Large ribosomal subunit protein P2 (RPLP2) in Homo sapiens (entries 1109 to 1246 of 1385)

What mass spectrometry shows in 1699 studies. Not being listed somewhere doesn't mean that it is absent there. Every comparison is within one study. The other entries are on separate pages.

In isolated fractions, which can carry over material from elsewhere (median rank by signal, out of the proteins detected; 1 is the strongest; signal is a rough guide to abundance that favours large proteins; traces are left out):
• ascites, extracellular vesicles	#290 of 1600 (2 studies, 250 to 330)
• substantia nigra pars compacta, neuromelanin granules	#250 of 1200 (1 study)
• bone marrow mesenchymal stem cells, culture medium	#210 of 870 (1 study)
• HCT116 cells, mitochondria	#380 of 2700 (1 study)
• myeloma plasma cells, cell surface	#330 of 2000 (1 study)
• RT4 cells, amyloid fraction	#260 of 1300 (1 study)
• HEK293T cells, microsomes	#600 of 6400 (1 study)
• IMR-90 cells, lysosomes	#270 of 1300 (1 study)
• placental mesenchymal stromal cells, extracellular vesicles	#220 of 880 (1 study)
• U2OS cells, nucleus	#420 of 3100 (1 study)
• myoblasts, membranes	#420 of 3000 (1 study)
• U2OS cells, chromatin	#470 of 3600 (2 studies, 460 to 470)
• HL-60 cells, SMA-resistant membranes	#290 of 1400 (1 study)
• monocyte-derived macrophages, cell surface	#230 of 890 (1 study)
• mesenchymal stem cells, culture medium	#240 of 950 (1 study)
• WI-26 fibroblasts, culture medium	#350 of 2000 (1 study)
• brain microvascular endothelial cells, extracellular vesicles (Homo sapiens with Escherichia coli)	#270 of 1200 (1 study)
• apoptotic bodies, extracellular vesicles	#380 of 2200 (1 study)
• myotubes, culture medium	#400 of 2500 (1 study)
• MRC-5 cells, membranes	#430 of 2800 (1 study)
• breast cancer bone metastatic cells, Dact1 condensates	#270 of 1100 (1 study)
• stem cells from human exfoliated deciduous teeth, culture medium	#380 of 2100 (1 study)
• retina, extracellular vesicles	#300 of 1300 (1 study)
• THP-1 macrophages, culture medium	#290 of 1200 (3 studies, 150 to 290)
• U2OS cells, mitochondria	#400 of 2100 (1 study)
• regulatory T cells, extracellular vesicles	#250 of 840 (1 study)
• LAPC-4 cells, extracellular vesicles	#660 of 5600 (1 study)
• Huh7 cells, culture medium	#330 of 1400 (1 study)
• skin, cellular extract	#340 of 1500 (1 study)
• LN-308 cells, culture medium	#290 of 1100 (1 study)
• glioblastoma cells, culture medium	#430 of 2300 (2 studies, 240 to 620)
• cerebral cortex, microvessels	#700 of 6100 (1 study)
• HEK293T cells, mitochondria	#480 of 2800 (3 studies, 99 to 490)
• CD4+ T cells, extracellular vesicles	#290 of 1000 (1 study)
• SiHa cells, cytoplasm	#420 of 2200 (1 study)
• pancreatic cancer cell lines, cell surface	#560 of 3600 (1 study)
• KM12L4a cells, culture medium	#500 of 2700 (1 study)
• retinal pigment epithelium, mitochondria-enriched fraction	#620 of 4100 (1 study)
• MCF7 cells, membrane and organelle fraction	#410 of 1800 (1 study)
• cerebral organoids, extracellular vesicles	#350 of 1300 (1 study)
• lung, insoluble fraction	#400 of 1400 (1 study)
• C-33 A cells, cytoplasm	#530 of 2300 (1 study)
• induced pluripotent stem cells, culture medium	#450 of 1600 (1 study)
• appendix, lysosome-enriched fraction	#520 of 2100 (1 study)
• SH-SY5Y cells, mitochondria	#620 of 3000 (1 study)
• DOK cells, migrasomes	#550 of 2300 (1 study)
• MOLM-13 cells, mitochondria	#540 of 2100 (1 study)
• HUVEC, culture medium	#670 of 3100 (1 study)
• IMR-90 cells, soluble fraction	#1000 of 7100 (1 study)
• U2OS cells, mitochondrial membranes	#740 of 3600 (1 study)
• bone marrow mesenchymal stromal cells, culture medium	#560 of 1900 (1 study)
• SU-DHL-5 cells, chromatin	#810 of 3400 (1 study)
• fibroblasts, nucleus (Homo sapiens with Murine respirovirus)	#1400 of 6600 (1 study)
• fibroblasts, nucleus	#1400 of 6600 (1 study)
• foreskin fibroblasts, nucleus	#1200 of 4500 (1 study)
• fibroblasts, cytosol	#1500 of 6100 (1 study)
• spinal cord, synaptoneurosomes	#1600 of 5500 (1 study)
• naive pluripotent stem cells, chromatin	#1600 of 5600 (1 study)
• fibroblasts, cytosol (Homo sapiens with Murine respirovirus)	#1600 of 5900 (1 study)
• engineered vascular tissue, ECM-enriched extract (guanidine)	#2300 of 7800 (1 study)

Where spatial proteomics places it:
• ribosome	U2OS cells, SGBS adipocytes, THP-1 cells, iNeurons, CFBE41o- cells

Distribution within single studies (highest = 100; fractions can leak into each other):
• RERF-LC-KJ cells 100, ABC-1 cells 13
• KOPN-8 cells cell surface 100, BV-173 cells cell surface 78, BEL-1 cells cell surface 60, SUP-B15 cells cell surface 50, down to RS4;11 cells cell surface 30
• SU.86.86 cells 100, KYSE-270 cells 74, TT cells 45, COR-L24 cells 37
• fractions of trophectoderm stem cells: nanovesicles 100, whole 91, extracellular vesicles 31
• PH5CH hepatocytes 100, SNU-387 cells 95, HLE cells 78, Huh7 cells 64, down to PLC/PRF/5 cells 20
• K562 cells 100, BLM cells 71, A431 cells 67, SK-MEL-147 cells 61, down to SK-MEL-2 cells 39
• SW1990 cells 100, Panc 10.05 cells 78, HPAC cells 43, MIA PaCa-2 cells 28, down to PANC-1 cells 13
• PH5CM-LTb1 cells 100, PH5CH-LTm cells 99, PH5CH cells 64, SNU-387 cells 61, down to PLC/PRF/5 cells 13
• GIN8 cells 100, GIN28 cells 96, astrocytes 87, GIN31 cells 27
• bone marrow reticulocytes 100, reticulocytes 62, red blood cells 2
• fractions of HEK293T cells: microsomes 100, whole 45, REEP5-positive ER membrane vesicles 43
• fractions of HEK293T cells: microsomes 100, SEC61b-positive ER membrane vesicles 29, whole 27
• fractions of MDA-MB-231 cells: blebbisomes 100, large extracellular vesicles 65, motile vesicles 51, small extracellular vesicles 15

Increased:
• PeS-9 (4 µM, 48 h) vs DMSO vehicle [human 22Rv1 prostate cancer cells]: 2x (n=3)
• riboflavin-deficient vs 1 µM riboflavin medium, 144 h [human A375 melanoma cells]: 1.6x (n=5)
• CR-1-31-B (10 nM, 36 h) vs DMSO [BRAF-inhibitor-resistant human A375R melanoma cells selected with PLX4032]: 1.6x (n=4)
• doxycycline-induced EWSR1-FLI1 knockdown vs untreated [human A673 Ewing sarcoma cells with doxycycline-inducible EWSR1-FLI1 shRNA]: 1.8x (n=3)
• about 31-33 weeks vs about 20 weeks of gestation [albumin-depleted amniotic fluid from pregnant women]: 1.8x (n=7)
• SARS-CoV-2 infection vs mock [primary human brain astrocytes cultured from healthy cortical tissue]: 1.4x (n=3)
• EBV infection (4 days) vs uninfected [primary B cells isolated from human peripheral blood and cultured]: 1.6x (n=3)
• EBV infection (7 days) vs uninfected [primary B cells isolated from human peripheral blood and cultured]: 1.5x (n=3)
• EBV infection (14 days) vs uninfected [primary B cells isolated from human peripheral blood and cultured]: 1.4x (n=3)
• 24 h after induction vs uninduced, both DMSO vehicle [chromatin fraction of human BLaER1 cells]: 1.5x (n=3)
• bone marrow (immature) reticulocytes vs circulating reticulocytes [human bone marrow reticulocytes vs human circulating reticulocytes isolated from peripheral blood]: 1.6x (n=4)
• SARS-CoV-2 infection (24 h) vs mock [human Calu-3 cells]: 1.4x (n=3)
• 48 h after BCR stimulation vs before stimulation [primary chronic lymphocytic leukemia B cells from peripheral blood of patients, cultured ex vivo]: 1.8x (n=6)
• 96 h after BCR stimulation vs before stimulation [primary chronic lymphocytic leukemia B cells from peripheral blood of patients, cultured ex vivo]: 2.1x (n=6)
• interferon gamma (600 ng/ml, 48 h) vs DMSO vehicle control [colorectal cancer patient-derived organoid cells expanded in culture]: 1.4x (n=3)
• HNF4A DNA-binding domain deletion vs wild type, at day 16 [immature hepatocytes (day 16 of differentiation) derived from human embryonic stem cells]: 1.7x (n=4)
• Zika virus infection vs mock, in empty-vector control cells [human Huh7.5 hepatoma cells transduced with lentivirus]: 1.7x (n=4)
• dengue virus 2 infection vs mock, in empty-vector control cells [human Huh7.5 hepatoma cells transduced with lentivirus]: 1.5x (n=5)
• day 1 vs day 0 of neuronal differentiation [H9 human embryonic stem cells differentiating into induced neurons by NGN2 induction]: 1.6x (n=2)
• day 2 vs day 0 of neuronal differentiation [H9 human embryonic stem cells differentiating into induced neurons by NGN2 induction]: 1.3x (n=2)
• aneurysm tissue without thrombus vs control aorta [infrarenal abdominal aorta tissue from human adults]: 1.5x (n=5)
• Crohn's disease vs healthy control [intestinal biopsies (ileum or colon) from newly diagnosed, treatment-naive patients and healthy controls]: 2x (n=67)
• JC polyomavirus infection (day 14) vs mock infection [small extracellular vesicles from the supernatant of human iPSC-derived astrocytes]: 1.8x (n=4)
• JC polyomavirus infection (day 21) vs mock infection [small extracellular vesicles from the supernatant of human iPSC-derived astrocytes]: 1.8x (n=4)
• iPSC-derived endothelial cells (day 21) vs undifferentiated iPSCs [human iPSC-derived endothelial cells vs human induced pluripotent stem cells]: 2.2x (n=3)
• pitavastatin (24 h) vs DMSO, in BRAF-inhibitor resistant cells [human K029A melanoma cells]: 1.4x (n=3)
• pitavastatin plus GGPP vs pitavastatin alone, in BRAF-inhibitor resistant cells [human K029A melanoma cells]: 1.5x (n=3)
• lung adenocarcinoma vs matched adjacent normal lung [surgically resected lung tissue from lung adenocarcinoma patients]: 3.4x (n=22)
• fibrotic honeycomb airways vs non-fibrotic control airways [airway cells laser-microdissected from human lung tissue sections]: 1.5x (n=6)
• M2a vs M1 polarization, both in 2D culture [human macrophages cultured on type I collagen]: 2.3x (n=2)
• stimulation (anti-CD3/CD28, IL-12, IL-18, 18 h) vs IL-2 only [IL-2 expanded human MAIT cells isolated from blood and cultured]: 1.5x (n=4)
• CPYPP (10 µM, 24 h) vs untreated [human MDA-MB-435 cells]: 6.3x (n=2)
• PMA (96 h) vs untreated [human MO3.13 oligodendroglial cell line]: 1.6x (n=3)
• IGF1 supplementation vs none, day 5 of differentiation [primary human myotubes differentiated in culture from skeletal muscle myoblasts in serum-free medium]: 1.5x (n=4)
• IGF1 supplementation vs none, day 8 of differentiation [primary human myotubes differentiated in culture from skeletal muscle myoblasts in serum-free medium]: 1.7x (n=4)
• PDGFB vs DMSO [conditioned medium of human pancreatic stellate cells]: 1.9x (n=3)
• olaparib plus abiraterone (24 h) vs untreated [patient-derived organoids from metastatic prostate cancer (line B110L)]: 1.7x (n=2)
• 12 h after enzymatic dissociation vs undissociated monolayer [human induced pluripotent stem cell-derived retinal pigment epithelium monolayers]: 1.4x (n=3)
• 48 h after enzymatic dissociation vs undissociated monolayer [human induced pluripotent stem cell-derived retinal pigment epithelium monolayers]: 1.4x (n=3)
• 10 µM TBBPA vs DMSO (8 days) [in vitro differentiated human SGBS adipocytes]: 1.9x (n=4)
• psoriatic lesional skin vs healthy skin [skin biopsies of human volunteers and psoriasis patients]: 2.1x (n=5)
• lesional vs normally looking skin of psoriasis patients [skin biopsies of human volunteers and psoriasis patients]: 2.3x (n=5)
• type B3 thymoma vs type A thymoma [human thymus tissue]: 2.1x (n=5)

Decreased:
• 22Rv1 prostate cancer cells vs benign RWPE-1 cells, both in MEM [human 22Rv1 prostate cancer cells vs human RWPE-1 benign prostate epithelial cells]: 1.7x (n=3)
• actinomycin D + nutlin-3a vs untreated [human A549 lung carcinoma cells (lysate)]: 2.3x (n=3)
• BT-549 triple-negative breast cancer cells vs non-tumorigenic MCF-10A cells [human BT-549 breast cancer cells vs human MCF-10A breast epithelial cells]: 1.5x (n=9)
• TWS119 (7 µmol/L) vs DMSO [chronically stimulated human primary CD8+ T cells expanded in culture]: 3.5x (n=3)
• day 25 vs day 0 of differentiation [human cerebral organoids derived from stem cells]: 1.5x (n=4)
• day 43 vs day 0 of differentiation [human cerebral organoids derived from stem cells]: 1.4x (n=4)
• day 70 vs day 0 of differentiation [human cerebral organoids derived from stem cells]: 1.7x (n=4)
• day 120 vs day 0 of differentiation [human cerebral organoids derived from stem cells]: 1.8x (n=4)
• wild-type anastellin (30 µM, 24 h) vs untreated [conditioned basal media from primary human coronary artery smooth muscle cells]: 3x (n=3)
• L37AY40A mutant anastellin (30 µM, 24 h) vs untreated [conditioned basal media from primary human coronary artery smooth muscle cells]: 4.5x (n=3)
• cortical organoids (IDMA medium) vs undifferentiated iPSCs [10-week cortical organoids differentiated from human induced pluripotent stem cells vs human induced pluripotent stem cells (UCLiOO017-A-1 line)]: 5.4x (n=3)
• cortical organoids (BrainPhys medium) vs undifferentiated iPSCs [10-week cortical organoids differentiated from human induced pluripotent stem cells vs human induced pluripotent stem cells (UCLiOO017-A-1 line)]: 17x (n=3)
• 14 days of differentiation (PBS) vs undifferentiated [human neural stem cells differentiated in culture for 14 days vs human neural stem cells in culture]: 1.9x (n=3)
• 30 days of differentiation vs undifferentiated stem cells [human neocortex-derived neuroepithelial stem cell cultures]: 2.2x (n=3)
• 60 days of differentiation vs undifferentiated stem cells [human neocortex-derived neuroepithelial stem cell cultures]: 3.7x (n=3)
• 90 days of differentiation vs undifferentiated stem cells [human neocortex-derived neuroepithelial stem cell cultures]: 6.6x (n=3)
• 120 days of differentiation vs undifferentiated stem cells [human neocortex-derived neuroepithelial stem cell cultures]: 1.6x (n=2)
• rosiglitazone vs solvent control [adipocytes differentiated in culture from stromal vascular fraction cells of human subcutaneous adipose tissue]: 8.1x (n=7)
• UVA irradiation (7 days) vs unirradiated [primary normal human epidermal keratinocytes (NHEK) expanded in culture]: 1.8x (n=3)
• neoplastic parenchyma vs histologically healthy acinar parenchyma [microdissected parenchymal regions of pancreas from pancreatic ductal adenocarcinoma patients]: 2.1x (n=9)
• miR-195-5p mimic vs negative control mimic [human HCT116 colorectal cancer cells]: 1.6x (n=3)